## Plasmodium falciparum PF3D7_1111800 (Peptidyl-prolyl cis-trans isomerase, putative)

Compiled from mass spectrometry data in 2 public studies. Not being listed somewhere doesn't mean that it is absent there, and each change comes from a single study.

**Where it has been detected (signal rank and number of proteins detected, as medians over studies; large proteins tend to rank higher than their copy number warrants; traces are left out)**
cultured cells | no. 1700 of 4200 (1 study)
gametocytes | no. 1900 of 4300 (1 study)

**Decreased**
GD1 knockout vs wild type, day 5, in Plasmodium falciparum gametocytes in cultured human red blood cells: 1.7x (n=5)

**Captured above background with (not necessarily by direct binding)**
rapalog-induced miniTurbo recruitment to PfVAP vs no rapalog, in streptavidin pull-downs from Plasmodium falciparum 3D7 blood-stage parasites expressing 2xFKBP-PfVAP and FRB-miniTurbo: 2.4x (n=3)